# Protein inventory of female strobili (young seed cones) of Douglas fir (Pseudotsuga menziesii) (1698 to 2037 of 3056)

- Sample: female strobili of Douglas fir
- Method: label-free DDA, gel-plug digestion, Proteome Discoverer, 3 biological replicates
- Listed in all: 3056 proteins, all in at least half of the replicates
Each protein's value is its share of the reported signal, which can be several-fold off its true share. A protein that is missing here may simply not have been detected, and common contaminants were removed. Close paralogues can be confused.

PSME_00020472-RA (O-fucosyltransferase family protein): 66 ppm; PSME_00014907-RA (casein kinase I isoform delta-like): 66 ppm; PSME_00007391-RA (gamma carbonic anhydrase-like 1, mitochondrial): 66 ppm; PSME_00005373-RA (endophilin-A1): 66 ppm; PSME_00022497-RA (CBS domain-containing protein CBSCBSPB3): 66 ppm; PSME_00008044-RA (ubiquitin carboxyl-terminal hydrolase 12 isoform X2): 66 ppm; PSME_00006788-RA (expansin-A8-like): 66 ppm; PSME_00004229-RA (ferredoxin-dependent glutamate synthase 1, chloroplastic/mitochondrial-like): 66 ppm.
PSME_00020842-RA (probable phosphoribosylformylglycinamidine synthase, chloroplastic/mitochondrial): 66 ppm; PSME_00006428-RA (universal stress protein A-like protein isoform X2): 66 ppm; PSME_00042705-RA (Flavonol synthase): 65 ppm; PSME_00016293-RA (deSI-like protein At4g17486): 65 ppm; PSME_00004716-RA (valine--tRNA ligase): 65 ppm; PSME_00042848-RA (putative 3,4-dihydroxy-2-butanone kinase): 65 ppm; PSME_00027238-RA (plant UBX domain-containing protein 8-like): 65 ppm; PSME_00025154-RA (mRNA turnover protein 4 homolog): 65 ppm.
PSME_00023026-RA (6-phosphofructo-2-kinase/fructose-2,6-bisphosphatase isoform X1): 65 ppm; PSME_00016521-RA (electron transporter, putative): 65 ppm; PSME_00017072-RA (proteasome subunit alpha type, putative): 65 ppm; PSME_00022661-RA (ATP-dependent Clp protease proteolytic subunit 6, chloroplastic): 65 ppm; PSME_00013096-RA (2-oxoglutarate dehydrogenase, mitochondrial-like): 65 ppm; PSME_00051893-RA (L-lactate dehydrogenase A-like): 65 ppm; PSME_00038097-RA (actin-101-like isoform X1): 65 ppm; PSME_00003251-RA (large subunit GTPase 1 homolog): 65 ppm.
PSME_00055723-RA (50S ribosomal protein L31, chloroplastic): 65 ppm; PSME_00020902-RA (bark storage protein A): 65 ppm; PSME_00000241-RA (translation initiation factor eIF-2B subunit beta isoform X2): 65 ppm; PSME_00000597-RA (molybdopterin biosynthesis protein CNX1): 64 ppm; PSME_00040980-RA (5-oxoprolinase): 64 ppm; PSME_00002437-RA (protein decapping 5 isoform X1): 64 ppm; PSME_00013198-RA (probable inactive serine/threonine-protein kinase scy1): 64 ppm; PSME_00027843-RA (amidase 1-like isoform X1): 64 ppm.
PSME_00025038-RA (abietadienol/abietadienal oxidase-like): 64 ppm; PSME_00010799-RA (phosducin-like protein 3 isoform X1): 64 ppm; PSME_00010312-RA (pyruvate dehydrogenase, putative): 63 ppm; PSME_00018601-RA (40S ribosomal protein S25-2-like): 63 ppm; PSME_00026233-RA (1,4-dihydroxy-2-naphthoyl-CoA thioesterase 1-like): 63 ppm; PSME_00035817-RA (ras GTPase-activating protein-binding protein 1): 63 ppm; PSME_00051095-RA (UDP-glucosyl transferase 73C3): 63 ppm; PSME_00014205-RA (branched-chain amino acid aminotransferase, putative): 63 ppm.
PSME_00025508-RA (40S ribosomal protein S10): 63 ppm; PSME_00039273-RA (glutathione S-transferase F10-like): 63 ppm; PSME_00023630-RA (caffeoylshikimate esterase-like isoform X1): 63 ppm; PSME_00055856-RA (thioredoxin reductase 1): 62 ppm; PSME_00001517-RA (glycoside hydrolase family 1 protein): 62 ppm; PSME_00042215-RA (40S ribosomal protein S6-like isoform X2): 62 ppm; PSME_00004839-RA (V-type proton ATPase subunit C): 62 ppm; PSME_00047111-RA (transcription factor Pur-alpha 1-like isoform X1): 62 ppm.
PSME_00026992-RA (TPR repeat protein): 62 ppm; PSME_00001542-RA (ADP-glucose phosphorylase): 62 ppm; PSME_00004962-RA (anthocyanidin reductase): 62 ppm; PSME_00034630-RA (signal recognition particle subunit SRP72): 62 ppm; PSME_00050456-RA (single-stranded DNA-binding protein, mitochondrial): 62 ppm; PSME_00018767-RA (acetyl-CoA carboxylase beta subunit (chloroplast)): 61 ppm; PSME_00011903-RA (heat shock protein): 61 ppm; PSME_00048815-RA (DNA-directed RNA polymerases II, IV and V subunit 3): 61 ppm.
PSME_00007509-RA (phosphoglycerate mutase-like protein 1): 61 ppm; PSME_00017110-RA (tRNA-dihydrouridine(47) synthase): 61 ppm; PSME_00050779-RA (protein SUPPRESSOR OF GENE SILENCING 3-like): 61 ppm; PSME_00027127-RA (RNA-binding protein 47-like): 61 ppm; PSME_00009912-RA (leucoanthocyanidin dioxygenase): 61 ppm; PSME_00028787-RA (Rieske (2Fe-2S) domain-containing protein): 61 ppm; PSME_00022726-RA (bifunctional aspartate aminotransferase and glutamate/aspartate-prephenate aminotransferase-like): 61 ppm; PSME_00015004-RA: 61 ppm.
PSME_00023785-RA (peptidyl-prolyl cis-trans isomerase CYP26-2, chloroplastic): 61 ppm; PSME_00039380-RA (protein HOTHEAD-like isoform X1): 61 ppm; PSME_00048325-RA (uninformative): 60 ppm; PSME_00032984-RA (serine carboxypeptidase-like 27): 60 ppm; PSME_00025010-RA (leucine--tRNA ligase, cytoplasmic): 60 ppm; PSME_00006186-RA (citrate synthase, mitochondrial): 60 ppm; PSME_00038613-RA (receptor-like serine/threonine-protein kinase ALE2): 60 ppm; PSME_00056929-RA (alpha-1,4-glucan-protein synthase): 60 ppm.
PSME_00025818-RA (CTP synthase-like isoform X1): 60 ppm; PSME_00010391-RA (Long-chain acyl-CoA synthetase 6): 60 ppm; PSME_00017170-RA (probable aldo-keto reductase 1-like): 60 ppm; PSME_00037876-RA (cell wall integrity protein scw1): 60 ppm; PSME_00046737-RA (aldehyde dehydrogenase family 2 member B7, mitochondrial-like): 59 ppm; PSME_00003908-RA (1,2-dihydroxy-3-keto-5-methylthiopentene dioxygenase 2): 59 ppm; PSME_00011419-RA (14-3-3-like protein GF14 iota): 59 ppm; PSME_00006546-RA (dnaJ homolog subfamily C member 16-like isoform X2): 59 ppm.
PSME_00041933-RA (probable bifunctional riboflavin biosynthesis protein RIBA 1, chloroplastic): 59 ppm; PSME_00010578-RA (clustered mitochondria protein homolog isoform X1): 59 ppm; PSME_00022708-RA (lysosomal Pro-X carboxypeptidase-like): 59 ppm; PSME_00034521-RA (terpene synthase 10-like): 59 ppm; PSME_00035517-RA (coatomer subunit epsilon-1): 59 ppm; PSME_00024073-RA: 59 ppm; PSME_00020210-RA (putative glucose-6-phosphate 1-epimerase): 59 ppm; PSME_00015034-RA (UDP-sugar pyrophosphorylase): 59 ppm.
PSME_00052601-RA (methyl-CpG-binding domain-containing protein 11-like): 58 ppm; PSME_00029203-RA (ABC transporter I family member 20 isoform X1): 58 ppm; PSME_00022277-RA (2-oxoglutarate (2OG) and Fe(II)-dependent oxygenase superfamily protei): 58 ppm; PSME_00024820-RA (pre-mRNA-splicing factor 38B): 58 ppm; PSME_00037495-RA (VHS domain-containing protein At3g16270 isoform X1): 58 ppm; PSME_00043085-RA (pathogenesis-related protein 5-like): 58 ppm; PSME_00056370-RA (esterase/lipase/thioesterase family protein): 58 ppm; PSME_00037039-RA (zinc finger protein, putative): 57 ppm.
PSME_00047648-RA (LOW QUALITY PROTEIN: GDSL esterase/lipase At4g01130): 57 ppm; PSME_00013250-RA (heterogeneous nuclear ribonucleoprotein Q isoform X2): 57 ppm; PSME_00044855-RA (GDSL esterase/lipase At1g09390): 57 ppm; PSME_00040095-RA (long-chain-alcohol oxidase FAO4A-like): 57 ppm; PSME_00000729-RA (RNA polymerase II transcriptional coactivator KELP): 57 ppm; PSME_00011378-RA (subtilisin-like protease isoform X1): 57 ppm; PSME_00007206-RA (protein BONZAI 1-like): 57 ppm; PSME_00002667-RA (FCH domain only protein 1-like): 57 ppm.
PSME_00003703-RA (lipoxygenase): 57 ppm; PSME_00040714-RA: 57 ppm; PSME_00013478-RA (SEC12-like protein 2): 57 ppm; PSME_00021145-RA (phosphoribosylformylglycinamidine cyclo-ligase, chloroplastic/mitochondrial): 57 ppm; PSME_00004036-RA (mannosyl-oligosaccharide 1,2-alpha-mannosidase MNS1 isoform X1): 57 ppm; PSME_00043687-RA (eukaryotic initiation factor 4A-8): 57 ppm; PSME_00022438-RA (glycerophosphodiester phosphodiesterase GDPD6-like): 57 ppm; PSME_00036384-RA (DNA-directed RNA polymerases II and V subunit 8A-like): 57 ppm.
PSME_00001595-RA (acidic leucine-rich nuclear phosphoprotein 32-related protein): 57 ppm; PSME_00013004-RA: 56 ppm; PSME_00050657-RA (2-oxoacid-dependent dioxygenase): 56 ppm; PSME_00047891-RA (isopentenyl diphosphate isomerase): 56 ppm; PSME_00030532-RA (long chain acyl-CoA synthetase 1 isoform X1): 56 ppm; PSME_00015524-RA (RNA-binding family protein): 56 ppm; PSME_00056615-RA (arogenate dehydratase/prephenate dehydratase 6, chloroplastic-like): 56 ppm; PSME_00022126-RA (extradiol ring-cleavage dioxygenase-like): 56 ppm.
PSME_00006091-RA (THUMP domain-containing protein 1 homolog): 56 ppm; PSME_00039391-RA (lipase-like PAD4): 56 ppm; PSME_00012693-RA (putative proline--tRNA ligase C19C7.06): 56 ppm; PSME_00004877-RA (GDSL esterase/lipase 2-like): 55 ppm; PSME_00035372-RA (ATP sulfurylase 2): 55 ppm; PSME_00010583-RA (zinc-binding alcohol dehydrogenase domain-containing protein 2): 55 ppm; PSME_00037453-RA: 55 ppm; PSME_00023257-RA (vacuolar protein sorting-associated protein 4-like): 55 ppm.
PSME_00009680-RA (probable trans-2-enoyl-CoA reductase, mitochondrial): 55 ppm; PSME_00031103-RA (MA3 domain-containing protein isoform 1): 55 ppm; PSME_00008982-RA (phosphoribosylglycinamide formyltransferase, chloroplastic): 55 ppm; PSME_00020361-RA (Neutral/alkaline non-lysosomal ceramidase isoform 2): 55 ppm; PSME_00024920-RA (IAA-amino acid hydrolase ILR1-like 6): 55 ppm; PSME_00051129-RA (ubiquitin carboxyl-terminal hydrolase isozyme L5-like): 55 ppm; PSME_00044892-RA (splicing factor 3B subunit 3): 55 ppm; PSME_00027513-RA (phosphoenolpyruvate carboxylase): 55 ppm.
PSME_00024977-RA (succinate-semialdehyde dehydrogenase, mitochondrial isoform X2): 55 ppm; PSME_00020924-RA (probable cytosolic iron-sulfur protein assembly protein CIAO1 homolog isoform X2): 55 ppm; PSME_00055930-RA (cell division protein FtsZ homolog 2-1, chloroplastic-like isoform X3): 55 ppm; PSME_00000510-RA (serine/threonine protein phosphatase 2A 59 kDa regulatory subunit B' gamma isoform-like): 55 ppm; PSME_00040542-RA (ras-related protein RABA1f): 55 ppm; PSME_00048830-RA (30S ribosomal protein S13, chloroplastic-like): 55 ppm; PSME_00040697-RA (LOW QUALITY PROTEIN: probable phosphomutase PMU1): 54 ppm; PSME_00015720-RA (peroxisomal membrane protein 11C-like): 54 ppm.
PSME_00011312-RA (plastidic glucose transporter 4-like): 54 ppm; PSME_00052770-RA (cysteine-rich receptor-like protein kinase 10): 54 ppm; PSME_00056175-RA (translocase of chloroplast 120, chloroplastic-like isoform X1): 54 ppm; PSME_00044995-RA (activator of 90 kDa heat shock protein ATPase homolog): 54 ppm; PSME_00057094-RA (ribosomal L1 domain-containing protein 1 isoform X2): 54 ppm; PSME_00048649-RA (heterogeneous nuclear ribonucleoprotein 1): 54 ppm; PSME_00043607-RA (beta-amylase 1, chloroplastic-like): 54 ppm; PSME_00005541-RA (14-3-3-like protein D): 54 ppm.
PSME_00022248-RA (carotenoid 9,10(9',10')-cleavage dioxygenase): 54 ppm; PSME_00029794-RA (Periplasmic beta-glucosidase): 54 ppm; PSME_00015638-RA (vacuolar protein sorting-associated protein 4B-like): 54 ppm; PSME_00035373-RA (Olee1-like protein): 54 ppm; PSME_00006614-RA (aldehyde dehydrogenase family 3 member H1): 54 ppm; PSME_00002109-RA (ribose-phosphate pyrophosphokinase 4 isoform X1): 54 ppm; PSME_00006654-RA (3-ketoacyl-CoA thiolase 2, peroxisomal): 54 ppm; PSME_00043045-RA (12-oxophytodienoate reductase 2-like isoform X1): 54 ppm.
PSME_00008210-RA (histone H2A.1): 54 ppm; PSME_00053760-RA (thebaine 6-O-demethylase): 53 ppm; PSME_00008217-RA (50S ribosomal protein L21): 53 ppm; PSME_00020790-RA (ATP-dependent Clp protease proteolytic subunit-related protein 3, chloroplastic): 53 ppm; PSME_00002360-RA (lactoylglutathione lyase): 53 ppm; PSME_00024192-RA (nucleolin 1): 53 ppm; PSME_00003876-RA (spermidine synthase 1): 53 ppm; PSME_00032957-RA (ribulose-phosphate 3-epimerase, cytoplasmic isoform): 53 ppm.
PSME_00042934-RA (FAS-associated factor 2): 53 ppm; PSME_00026579-RA (S-adenosylmethionine synthase 5): 53 ppm; PSME_00053986-RA (cinnamoyl-CoA reductase 1-like): 53 ppm; PSME_00028919-RA (probable signal peptidase complex subunit 2): 53 ppm; PSME_00033328-RA (BSD domain-containing protein 1-like): 53 ppm; PSME_00052884-RA (EH domain-containing protein 1-like): 53 ppm; PSME_00015374-RA (DNA mismatch repair protein MSH7 isoform X1): 53 ppm; PSME_00054975-RA (arogenate dehydratase 3, chloroplastic): 53 ppm.
PSME_00023453-RA (probable protein phosphatase 2C 55): 53 ppm; PSME_00030975-RA (NEDD8-activating enzyme E1 regulatory subunit-like): 53 ppm; PSME_00015294-RA (DNA-directed RNA polymerases I and III subunit RPAC1 isoform X1): 53 ppm; PSME_00032843-RA (hexokinase-1-like): 53 ppm; PSME_00035511-RA (phytochrome B): 53 ppm; PSME_00004553-RA (polyadenylate-binding protein-interacting protein 12-like): 52 ppm; PSME_00019641-RA (guanine nucleotide-binding protein subunit beta-2): 52 ppm; PSME_00033844-RA (uridine kinase-like protein 1, chloroplastic): 52 ppm.
PSME_00019619-RA (40S ribosomal protein S24-1): 52 ppm; PSME_00004064-RA (UDP-D-xylose:L-fucose alpha-1,3-D-xylosyltransferase 2-like): 52 ppm; PSME_00042975-RA (GMP synthase): 52 ppm; PSME_00004957-RA (protein disulfide isomerase-like 1-5): 52 ppm; PSME_00000844-RA (tubulin alpha chain, putative): 52 ppm; PSME_00045898-RA (BAH and coiled-coil domain-containing protein 1-like): 52 ppm; PSME_00033974-RA (probable UDP-arabinose 4-epimerase 2 isoform X1): 52 ppm; PSME_00028821-RA (replication protein A 70 kDa DNA-binding subunit B-like): 52 ppm.
PSME_00009173-RA (protein TIC110, chloroplastic-like): 51 ppm; PSME_00001635-RA (nucleolar GTP-binding protein, putative): 51 ppm; PSME_00010581-RA (nardilysin): 51 ppm; PSME_00032483-RA (phosphoglycolate phosphatase 1B, chloroplastic-like): 51 ppm; PSME_00042139-RA (Uncharacterized protein isoform 1): 50 ppm; PSME_00008919-RA (uninformative): 50 ppm; PSME_00005462-RA (leucine-rich repeat extensin-like protein 5): 50 ppm; PSME_00014522-RA (glutathione S-transferase U17-like isoform X2): 50 ppm.
PSME_00034437-RA (uracil phosphoribosyltransferase): 50 ppm; PSME_00029229-RA (Calcium-binding EF-hand family protein): 50 ppm; PSME_00006079-RA (CBS domain-containing protein CBSX3, mitochondrial-like): 50 ppm; PSME_00030232-RA (probable aquaporin PIP2-8): 50 ppm; PSME_00050927-RA (pathogenesis-related protein bet V I family protein): 50 ppm; PSME_00036875-RA (AP-1 complex subunit gamma-2): 50 ppm; PSME_00018200-RA (eukaryotic translation initiation factor 1A): 50 ppm; PSME_00040080-RA (protein ELC-like): 49 ppm.
PSME_00002631-RA (E3 ubiquitin-protein ligase UPL3-like): 49 ppm; K1H5_HUMAN: 49 ppm; PSME_00005898-RA (probable prolyl 4-hydroxylase 6): 49 ppm; PSME_00007744-RA (probable inactive receptor kinase At5g10020): 49 ppm; PSME_00034246-RA (phosphoglucan phosphatase LSF1, chloroplastic): 49 ppm; PSME_00035642-RA (sucrose nonfermenting 4-like protein isoform X2): 49 ppm; PSME_00034609-RA (Uncharacterized protein TCM_038232): 49 ppm; PSME_00036347-RA (dnaJ homolog subfamily B member 13-like): 49 ppm.
PSME_00047600-RA (glucan endo-1,3-beta-glucosidase 3 isoform X2): 49 ppm; PSME_00000580-RA (clustered mitochondria protein-like isoform X2): 49 ppm; PSME_00019311-RA (nicotinate phosphoribosyltransferase isoform X2): 49 ppm; PSME_00003125-RA (UDP-glucose:glycoprotein glucosyltransferase): 49 ppm; PSME_00003878-RA (sucrose synthase 3-like): 49 ppm; PSME_00015518-RA (heat shock 22K family protein): 48 ppm; PSME_00024386-RA (E3 ubiquitin-protein ligase ORTHRUS 2 isoform X1): 48 ppm; PSME_00006766-RA (acyl-coenzyme A thioesterase 9, mitochondrial): 48 ppm.
PSME_00020650-RA (probable galactinol--sucrose galactosyltransferase 2 isoform X1): 48 ppm; PSME_00027085-RA (double-stranded RNA-binding protein 1-like): 48 ppm; PSME_00016678-RA (not_annotated): 48 ppm; PSME_00026655-RA (ERAD-associated E3 ubiquitin-protein ligase component HRD3A): 47 ppm; PSME_00036591-RA (phosphoglycerate mutase): 47 ppm; PSME_00046118-RA (LOW QUALITY PROTEIN: poly(rC)-binding protein 4): 47 ppm; PSME_00008228-RA (glycerophosphodiester phosphodiesterase GDPDL6): 47 ppm; PSME_00048091-RA (hydroquinone glucosyltransferase-like): 47 ppm.
PSME_00037078-RA (D-amino-acid transaminase, chloroplastic): 47 ppm; PSME_00000181-RA (26S proteasome AAA-ATPase subunit family protein): 47 ppm; PSME_00007605-RA: 47 ppm; PSME_00029989-RA (pectinesterase 31): 47 ppm; PSME_00025634-RA (DNA ligase 1): 47 ppm; PSME_00031251-RA (hypersensitive-induced response protein 1): 47 ppm; PSME_00045632-RA (Multimeric translocon complex in the outer envelope membrane 132): 47 ppm; PSME_00019246-RA (monodehydroascorbate reductase, chloroplastic isoform X1): 47 ppm.
PSME_00000579-RA (clustered mitochondria protein isoform X1): 47 ppm; PSME_00020679-RA (glutamate--tRNA ligase, cytoplasmic): 46 ppm; PSME_00025552-RA (terpene synthase 10-like): 46 ppm; PSME_00032288-RA (mitochondrial import inner membrane translocase subunit TIM44-2): 46 ppm; PSME_00026888-RA (bifunctional monothiol glutaredoxin-S16, chloroplastic): 46 ppm; PSME_00024122-RA (non-specific lipid-transfer protein 3-like): 46 ppm; PSME_00002894-RA (symplekin): 46 ppm; PSME_00036653-RA (ureidoglycolate hydrolase): 46 ppm.
PSME_00010716-RA (acyl-CoA-binding domain-containing protein 4): 46 ppm; PSME_00000790-RA (cullin-4): 46 ppm; PSME_00012704-RA (transmembrane emp24 domain-containing protein p24delta9): 46 ppm; PSME_00046314-RA (50S ribosomal protein L18, chloroplast precursor, putative): 46 ppm; PSME_00053272-RA (DNA-binding family protein): 46 ppm; PSME_00044312-RA (beta-adaptin-like protein A): 46 ppm; PSME_00046562-RA (5-oxoprolinase): 46 ppm; PSME_00005525-RA (transcription factor Pur-alpha 1-like isoform X1): 46 ppm.
PSME_00030537-RA (UPF0051 protein ABCI8, chloroplastic): 46 ppm; PSME_00002450-RA (heterogeneous nuclear ribonucleoprotein 1): 45 ppm; PSME_00025936-RA (glucose-6-phosphate/phosphate translocator 2, chloroplastic-like): 45 ppm; PSME_00012560-RA (ethanolamine-phosphate cytidylyltransferase): 45 ppm; PSME_00000558-RA (protein arginine N-methyltransferase 1.5): 45 ppm; PSME_00001914-RA (thiol protease aleurain-like): 45 ppm; PSME_00029548-RA (isoamylase-type starch debranching enzyme): 45 ppm; PSME_00007504-RA (histidinol dehydrogenase, chloroplastic isoform X1): 45 ppm.
PSME_00004199-RA (calcium-dependent protein kinase 1-like): 45 ppm; PSME_00036238-RA (aspartic proteinase nepenthesin-2-like): 45 ppm; PSME_00048429-RA (magnesium-protoporphyrin IX monomethyl ester): 45 ppm; PSME_00014481-RA (kinesin-13A-like): 45 ppm; PSME_00032181-RA (superoxide dismutase): 45 ppm; PSME_00000862-RA (glutathione S-transferase L3-like isoform X1): 45 ppm; PSME_00000323-RA: 45 ppm; PSME_00020973-RA (random slug protein 5-like): 45 ppm.
PSME_00036723-RA (peroxidase 57-like): 45 ppm; PSME_00056090-RA (uncharacterized TPR repeat-containing protein At1g05150-like isoform X1): 45 ppm; PSME_00003741-RA (mitochondrial outer membrane import complex protein METAXIN): 44 ppm; PSME_00003032-RA (acyl-coenzyme A oxidase 3, peroxisomal-like isoform X1): 44 ppm; PSME_00034549-RA (nicastrin): 44 ppm; PSME_00033802-RA (clavaminate synthase-like protein At3g21360): 44 ppm; PSME_00024470-RA (ubiquitin domain-containing protein DSK2a-like): 44 ppm; PSME_00006951-RA (translational activator GCN1): 44 ppm.
PSME_00008309-RA (fk506 binding protein, putative): 44 ppm; PSME_00039717-RA (conserved oligomeric Golgi complex subunit 5): 44 ppm; PSME_00001725-RA (cystathionine beta-lyase, putative): 44 ppm; PSME_00001960-RA (CTP synthase-like isoform X2): 44 ppm; PSME_00035160-RA (4-coumarate--CoA ligase-like 7): 44 ppm; PSME_00017177-RA (dynamin-related protein 3A): 44 ppm; PSME_00000476-RA (ATP-dependent chaperone ClpB): 44 ppm; PSME_00020288-RA (uridine kinase-like protein 1, chloroplastic): 44 ppm.
PSME_00009407-RA (LOW QUALITY PROTEIN: chromatin modification-related protein eaf-1-like): 44 ppm; PSME_00013514-RA (zeatin O-glucosyltransferase-like): 44 ppm; PSME_00028035-RA (actin cytoskeleton-regulatory complex protein PAN1): 44 ppm; PSME_00009281-RA (protein translocase subunit SecA, chloroplastic): 44 ppm; PSME_00052572-RA (zerumbone synthase): 44 ppm; PSME_00015327-RA (coatomer subunit beta'-2): 43 ppm; PSME_00024118-RA (Rubredoxin family protein): 43 ppm; PSME_00017062-RA: 43 ppm.
PSME_00056584-RA (ataxin-3 homolog isoform X2): 43 ppm; PSME_00003891-RA (zinc finger CCCH domain-containing protein 8-like isoform X1): 43 ppm; PSME_00001518-RA (beta-glucosidase 24-like): 43 ppm; PSME_00055952-RA (chloroplast stem-loop binding protein of 41 kDa a, chloroplastic): 43 ppm; PSME_00037608-RA (small glutamine-rich tetratricopeptide repeat-containing protein-like): 43 ppm; PSME_00040596-RA (protein LIGHT-DEPENDENT SHORT HYPOCOTYLS 4): 43 ppm; PSME_00052271-RA (7-deoxyloganetin glucosyltransferase-like): 43 ppm; PSME_00044862-RA (phosphoenolpyruvate carboxylase 4-like): 43 ppm.
PSME_00020082-RA (protein MTL1-like): 43 ppm; PSME_00000508-RA (elongation factor G-2, mitochondrial): 42 ppm; PSME_00009858-RA (amidophosphoribosyltransferase, chloroplastic-like): 42 ppm; PSME_00004325-RA (transmembrane 9 superfamily member 1): 42 ppm; PSME_00004438-RA (aminopeptidase M1): 42 ppm; PSME_00007962-RA (glycerate dehydrogenase isoform X2): 42 ppm; PSME_00035616-RA (desumoylating isopeptidase 1-like): 42 ppm; PSME_00002297-RA (enolase 1-like): 42 ppm.
PSME_00011245-RA (CBS domain-containing protein CBSCBSPB5 isoform X1): 42 ppm; PSME_00012836-RA (intracellular hyaluronan-binding protein 4 isoform X1): 42 ppm; PSME_00027180-RA (peptidyl-prolyl cis-trans isomerase FKBP53): 42 ppm; PSME_00046864-RA (cell division cycle 5-like protein): 42 ppm; PSME_00005358-RA (40S ribosomal protein S24-1-like): 42 ppm; PSME_00044559-RA (Quinone reductase family protein): 42 ppm; PSME_00001027-RA (coiled-coil domain-containing protein 25): 42 ppm; PSME_00004104-RA (GTP-binding protein YPTM2): 42 ppm.
PSME_00008387-RA (beta-galactosidase 8): 41 ppm; PSME_00023998-RA (zinc ion-binding protein, putative): 41 ppm; PSME_00034743-RA (AP-4 complex subunit mu, partial): 41 ppm; PSME_00028583-RA (60S ribosomal protein L38): 41 ppm; PSME_00015939-RA (ATP-dependent zinc metalloprotease FTSH 10, mitochondrial-like): 41 ppm; PSME_00021353-RA (probable apyrase 1): 41 ppm; PSME_00018648-RA (thioredoxin reductase NTRB-like): 41 ppm; PSME_00035113-RA (ELAV-like protein 1 isoform X2): 41 ppm.
PSME_00002578-RA (protein transport protein Sec24-like At3g07100): 41 ppm; PSME_00028297-RA (vacuolar protein sorting-associated protein 26B): 41 ppm; PSME_00022759-RA (quinone oxidoreductase-like protein 2 homolog): 41 ppm; PSME_00002021-RA (serine carboxypeptidase-like 45): 40 ppm; PSME_00047423-RA (auxin-repressed 12.5 kDa protein-like): 40 ppm; PSME_00000116-RA (YTH domain-containing family protein 1 isoform X1): 40 ppm; PSME_00008674-RA (50S ribosomal protein L27, chloroplastic): 40 ppm; PSME_00017714-RA (DEAD-box ATP-dependent RNA helicase 20): 40 ppm.
PSME_00011537-RA (thylakoid lumenal 17.4 kDa protein, chloroplastic): 40 ppm; PSME_00002205-RA (asparagine--tRNA ligase, cytoplasmic 1-like): 40 ppm; PSME_00050468-RA (germin-like protein 12-2): 40 ppm; PSME_00054126-RA ((-)-germacrene D synthase-like): 40 ppm.